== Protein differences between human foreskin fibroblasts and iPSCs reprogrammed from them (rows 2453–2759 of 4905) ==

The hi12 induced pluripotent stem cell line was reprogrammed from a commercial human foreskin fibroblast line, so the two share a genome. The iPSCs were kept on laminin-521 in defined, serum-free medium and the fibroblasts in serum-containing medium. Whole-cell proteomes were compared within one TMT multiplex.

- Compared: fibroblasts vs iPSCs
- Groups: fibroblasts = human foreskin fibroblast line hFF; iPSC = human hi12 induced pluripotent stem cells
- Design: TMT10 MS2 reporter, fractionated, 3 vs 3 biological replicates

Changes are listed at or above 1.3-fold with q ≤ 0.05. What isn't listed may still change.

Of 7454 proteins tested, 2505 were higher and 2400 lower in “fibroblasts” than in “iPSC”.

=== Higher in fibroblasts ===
- SEC61A1 [P61619] — 2.3×
- WLS [Q5T9L3] — 2.3×
- TXNDC5 [Q8NBS9] — 2.3×
- CCN2 [P29279] — 2.3×
- TES [Q9UGI8] — 2.3×
- LPP [Q93052] — 2.3×
- ARHGAP1 [Q07960] — 2.3×
- PCDHGB6/PCDHGB7 [Q9Y5F9] — 2.3×
- HEBP2 [Q9Y5Z4] — 2.3×
- SAMD4A [Q9UPU9] — 2.3×
- IL13RA1 [P78552] — 2.3×
- TRIM3 [O75382] — 2.3×
- SRPRB [Q9Y5M8] — 2.3×
- AKR7A2 [O43488] — 2.3×
- GOLGA4 [Q13439] — 2.3×
- ELMO2 [Q96JJ3] — 2.3×
- KIF5B [P33176] — 2.3×
- ISG15 [P05161] — 2.3×
- GIPC2 [Q8TF65] — 2.3×
- NHERF2 [Q15599] — 2.3×
- MAP1LC3B/MAP1LC3B2 [Q9GZQ8] — 2.3×
- NUDT2 [P50583] — 2.3×
- CAPN1 [P07384] — 2.3×
- TWSG1 [Q9GZX9] — 2.3×
- ERP44 [Q9BS26] — 2.3×
- ARL1 [P40616] — 2.3×
- RABGAP1 [Q9Y3P9] — 2.3×
- RASA1 [P20936] — 2.3×
- WNT2B [Q93097] — 2.3×
- TSC22D1 [Q15714] — 2.3×
- ATP6V0D1 [P61421] — 2.3×
- NPC2 [P61916] — 2.3×
- TLN2 [Q9Y4G6] — 2.3×
- PRDX5 [P30044] — 2.3×
- SERPINH1 [P50454] — 2.3×
- SRGAP2/SRGAP2B [O75044] — 2.3×
- ACTR1A [P61163] — 2.3×
- AP3S1 [Q92572] — 2.3×
- FARP2 [O94887] — 2.3×
- SPAG9 [O60271] — 2.3×
- PRKAG1 [P54619] — 2.3×
- STX2 [P32856] — 2.3×
- CDK5RAP3 [Q96JB5] — 2.3×
- SEMA7A [O75326] — 2.3×
- TXN [P10599] — 2.3×
- PDIA5 [Q14554] — 2.3×
- HMOX1 [P09601] — 2.3×
- CLEC3B [P05452] — 2.3×
- PLEKHG1 [Q9ULL1] — 2.3×
- CLCN7 [P51798] — 2.3×
- VIPAS39 [Q9H9C1] — 2.3×
- PTN [P21246] — 2.3×
- ANKRD54 [Q6NXT1] — 2.3×
- LRRC59 [Q96AG4] — 2.3×
- CDC42BPA [Q5VT25] — 2.3×
- ASS1 [P00966] — 2.3×
- OGFOD3 [Q6PK18] — 2.3×
- RNF14 [Q9UBS8] — 2.3×
- PRKD1 [Q15139] — 2.2×
- GSS [P48637] — 2.2×
- HM13 [Q8TCT9] — 2.2×
- PHLDB2 [Q86SQ0] — 2.2×
- BROX [Q5VW32] — 2.2×
- DNAJB4 [Q9UDY4] — 2.2×
- BORCS6 [Q96GS4] — 2.2×
- ERLIN1 [O75477] — 2.2×
- PSAP [P07602] — 2.2×
- C7orf25 [Q9BPX7] — 2.2×
- FARP1 [Q9Y4F1] — 2.2×
- RSU1 [Q15404] — 2.2×
- SLC12A4 [Q9UP95] — 2.2×
- HAGH [Q16775] — 2.2×
- SEC13 [P55735] — 2.2×
- PLEKHO2 [Q8TD55] — 2.2×
- FAM91A1 [Q658Y4] — 2.2×
- RAB2A [P61019] — 2.2×
- PRCP [P42785] — 2.2×
- CCDC134 [Q9H6E4] — 2.2×
- CSTB [P04080] — 2.2×
- CDC42EP4 [Q9H3Q1] — 2.2×
- ACOX3 [O15254] — 2.2×
- RABGEF1 [Q9UJ41] — 2.2×
- VPS18 [Q9P253] — 2.2×
- MYADM [Q96S97] — 2.2×
- TMED7 [Q9Y3B3] — 2.2×
- NUMBL [Q9Y6R0] — 2.2×
- GNB4 [Q9HAV0] — 2.2×
- PPM1F [P49593] — 2.2×
- CDV3 [Q9UKY7] — 2.2×
- PLCB1 [Q9NQ66] — 2.2×
- CAPZA1 [P52907] — 2.2×
- ARL2BP [Q9Y2Y0] — 2.2×
- STK39 [Q9UEW8] — 2.2×
- VTI1A [Q96AJ9] — 2.2×
- LDLR [P01130] — 2.2×
- PACS2 [Q86VP3] — 2.2×
- CRELD2 [Q6UXH1] — 2.2×
- SSH3 [Q8TE77] — 2.2×
- HSD17B11 [Q8NBQ5] — 2.2×
- PIGS [Q96S52] — 2.2×
- ERC1 [Q8IUD2] — 2.2×
- UTRN [P46939] — 2.2×
- CAPZA2 [P47755] — 2.2×
- RAC1 [P63000] — 2.2×
- EXOC1 [Q9NV70] — 2.2×
- RBCK1 [Q9BYM8] — 2.2×
- HOMEZ [Q8IX15] — 2.2×
- MAPK3 [P27361] — 2.2×
- GBF1 [Q92538] — 2.2×
- RBBP9 [O75884] — 2.2×
- TAX1BP3 [O14907] — 2.2×
- ZNF865 [P0CJ78] — 2.2×
- ATP6V1G1 [O75348] — 2.2×
- BLVRA [P53004] — 2.2×
- RETREG2 [Q8NC44] — 2.2×
- BORCS7 [Q96B45] — 2.2×
- RFLNB [Q8N5W9] — 2.2×
- TEX2 [Q8IWB9] — 2.2×
- NBAS [A2RRP1] — 2.2×
- C2CD2 [Q9Y426] — 2.2×
- CDK5 [Q00535] — 2.2×
- A0A1W2PNV4 (Actin-related protein 2/3 complex subunit 1A) — 2.2×
- RUFY2 [Q8WXA3] — 2.2×
- LASP1 [Q14847] — 2.2×
- DCTN2 [Q13561] — 2.2×
- HDLBP [Q00341] — 2.2×
- TOR1AIP2 [Q8NFQ8] — 2.2×
- DPP9 [Q86TI2] — 2.2×
- LMBRD1 [Q9NUN5] — 2.2×
- ANKIB1 [Q9P2G1] — 2.2×
- STX4 [Q12846] — 2.2×
- FAM20B [O75063] — 2.2×
- SDF4 [Q9BRK5] — 2.2×
- POFUT2 [Q9Y2G5] — 2.2×
- BLVRB [P30043] — 2.2×
- SLK [Q9H2G2] — 2.2×
- FADS3 [Q9Y5Q0] — 2.2×
- CAPN7 [Q9Y6W3] — 2.2×
- ROR2 [Q01974] — 2.2×
- ACTR2 [P61160] — 2.2×
- MMAA [Q8IVH4] — 2.2×
- DSTYK [Q6XUX3] — 2.1×
- SLC25A24 [Q6NUK1] — 2.1×
- WDFY1 [Q8IWB7] — 2.1×
- SNX6 [Q9UNH7] — 2.1×
- CRYZL1 [O95825] — 2.1×
- RAP2C [Q9Y3L5] — 2.1×
- ROCK2 [O75116] — 2.1×
- COPE [O14579] — 2.1×
- ERGIC2 [Q96RQ1] — 2.1×
- DNAJC3 [Q13217] — 2.1×
- FLII [Q13045] — 2.1×
- NEK9 [Q8TD19] — 2.1×
- EFNB2 [P52799] — 2.1×

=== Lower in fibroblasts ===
- ESS2 [Q96DF8] — 1.8×
- THAP12 [O43422] — 1.8×
- BAG4 [O95429] — 1.8×
- POLB [P06746] — 1.8×
- CTDP1 [Q9Y5B0] — 1.8×
- EXOSC1 [Q9Y3B2] — 1.8×
- ADNP [Q9H2P0] — 1.8×
- INTS11 [Q5TA45] — 1.8×
- CENPX [A8MT69] — 1.8×
- ACOT13 [Q9NPJ3] — 1.8×
- GNL3L [Q9NVN8] — 1.8×
- GCLC [P48506] — 1.8×
- TTC9 [Q92623] — 1.8×
- PGD [P52209] — 1.8×
- PGAM5 [Q96HS1] — 1.8×
- SNRPN [P63162] — 1.8×
- NPM1 [P06748] — 1.8×
- COMTD1 [Q86VU5] — 1.8×
- PISD [Q9UG56] — 1.8×
- FBLL1 [A6NHQ2] — 1.8×
- FERMT1 [Q9BQL6] — 1.8×
- RAD21 [O60216] — 1.8×
- BRMS1 [Q9HCU9] — 1.8×
- SRRM1 [Q8IYB3] — 1.8×
- RIC8B [Q9NVN3] — 1.8×
- DHRS13 [Q6UX07] — 1.8×
- NUS1 [Q96E22] — 1.8×
- AATF [Q9NY61] — 1.8×
- PPL [O60437] — 1.8×
- EARS2 [Q5JPH6] — 1.8×
- EAPP [Q56P03] — 1.8×
- FASTKD5 [Q7L8L6] — 1.8×
- STON2 [Q8WXE9] — 1.8×
- TRIM65 [Q6PJ69] — 1.8×
- ERBB4 [Q15303] — 1.8×
- UBR5 [E7EMW7] — 1.8×
- MAD2L1 [Q13257] — 1.8×
- THYN1 [Q9P016] — 1.8×
- DNAJB5 [O75953] — 1.8×
- DCAF13 [Q9NV06] — 1.8×
- POLA2 [Q14181] — 1.8×
- TBC1D4 [O60343] — 1.8×
- PGM2L1 [Q6PCE3] — 1.8×
- NOM1 [Q5C9Z4] — 1.8×
- MRPS23 [Q9Y3D9] — 1.8×
- METTL2A [Q96IZ6] — 1.8×
- GGA3 [Q9NZ52] — 1.8×
- PHIP [Q8WWQ0] — 1.8×
- PPAN [Q9NQ55] — 1.8×
- UTP14A [Q9BVJ6] — 1.8×
- NCOA2 [Q15596] — 1.8×
- TOPORS [Q9NS56] — 1.8×
- UBR7 [Q8N806] — 1.8×
- MGME1 [Q9BQP7] — 1.8×
- NOL10 [Q9BSC4] — 1.8×
- LYPLA2 [O95372] — 1.8×
- SLC38A1 [Q9H2H9] — 1.8×
- DAZAP1 [Q96EP5] — 1.8×
- PQBP1 [O60828] — 1.8×
- ALKBH4 [Q9NXW9] — 1.8×
- NSUN6 [Q8TEA1] — 1.8×
- MAOA [P21397] — 1.8×
- MBD3 [O95983] — 1.8×
- BRD2 [P25440] — 1.8×
- DRG1 [Q9Y295] — 1.8×
- CNOT10 [Q9H9A5] — 1.8×
- CWC22 [Q9HCG8] — 1.8×
- GTPBP3 [Q969Y2] — 1.8×
- BICD1 [Q96G01] — 1.8×
- PAK1IP1 [Q9NWT1] — 1.8×
- MOCS1 [Q9NZB8] — 1.8×
- ENSA [O43768] — 1.8×
- PSME3 [P61289] — 1.8×
- MPP2 [Q14168] — 1.8×
- NSA2 [O95478] — 1.8×
- NELFA [Q9H3P2] — 1.8×
- UIMC1 [Q96RL1] — 1.8×
- SRFBP1 [Q8NEF9] — 1.8×
- GGCT [O75223] — 1.8×
- RECQL5 [O94762] — 1.8×
- TMEM256 [Q8N2U0] — 1.8×
- LYN [P07948] — 1.8×
- HAT1 [O14929] — 1.8×
- CRACD [Q6ZU35] — 1.8×
- THOC5 [Q13769] — 1.8×
- RBBP6 [Q7Z6E9] — 1.8×
- CDC73 [Q6P1J9] — 1.8×
- TRIT1 [Q9H3H1] — 1.8×
- CIAPIN1 [Q6FI81] — 1.8×
- CDC42BPG [Q6DT37] — 1.8×
- RNF220 [Q5VTB9] — 1.8×
- MRPS28 [Q9Y2Q9] — 1.8×
- TMCO6 [Q96DC7] — 1.8×
- CKAP2L [Q8IYA6] — 1.8×
- NCAM1 [P13591] — 1.8×
- SLC25A4 [P12235] — 1.8×
- PPIL1 [Q9Y3C6] — 1.8×
- ANKZF1 [Q9H8Y5] — 1.8×
- GEMIN5 [Q8TEQ6] — 1.8×
- SMC3 [Q9UQE7] — 1.8×
- ZC3H15 [Q8WU90] — 1.8×
- ZNF281 [Q9Y2X9] — 1.8×
- RNMT [O43148] — 1.8×
- HNMT [P50135] — 1.8×
- UTP20 [O75691] — 1.8×
- IGSF8 [Q969P0] — 1.8×
- TOMM20 [Q15388] — 1.8×
- DCTPP1 [Q9H773] — 1.8×
- METTL5 [Q9NRN9] — 1.8×
- STIL [Q15468] — 1.8×
- ABCB7 [O75027] — 1.8×
- CEP78 [Q5JTW2] — 1.8×
- NSMCE4A [Q9NXX6] — 1.8×
- FAM133B [Q5BKY9] — 1.8×
- PRCC [Q92733] — 1.8×
- C9orf78 [Q9NZ63] — 1.8×
- MCL1 [Q07820] — 1.8×
- ETV6 [P41212] — 1.8×
- WWP1 [Q9H0M0] — 1.8×
- TEX10 [Q9NXF1] — 1.8×
- MCMBP [Q9BTE3] — 1.8×
- OGT [O15294] — 1.8×
- SUPT16H [Q9Y5B9] — 1.8×
- NOP2 [P46087] — 1.8×
- TBL3 [Q12788] — 1.8×
- MYL4 [P12829] — 1.8×
- RIOX1 [Q9H6W3] — 1.8×
- ALKBH5 [Q6P6C2] — 1.8×
- COA7 [Q96BR5] — 1.8×
- KIAA1143 [Q96AT1] — 1.8×
- UTP15 [Q8TED0] — 1.8×
- MRPS25 [P82663] — 1.8×
- HNRNPL [P14866] — 1.8×
- TARBP2 [Q15633] — 1.8×
- CREBBP [Q92793] — 1.8×
- DHPS [P49366] — 1.7×
- YY1 [P25490] — 1.7×
- PHF3 [Q92576] — 1.7×
- PYCR2 [Q96C36] — 1.7×
- APEH [P13798] — 1.7×
- POLG [P54098] — 1.7×
- MT1M [Q8N339] — 1.7×
- RBM26 [Q5T8P6] — 1.7×
- TOMM6 [Q96B49] — 1.7×
- RANBP2 [P49792] — 1.7×
- CXXC1 [Q9P0U4] — 1.7×
- GFER [P55789] — 1.7×
- CENPU [Q71F23] — 1.7×
- DDX47 [Q9H0S4] — 1.7×
- TMEM9 [Q9P0T7] — 1.7×
- DDX20 [Q9UHI6] — 1.7×
- DNAJC19 [Q96DA6] — 1.7×
- MDC1 [Q14676] — 1.7×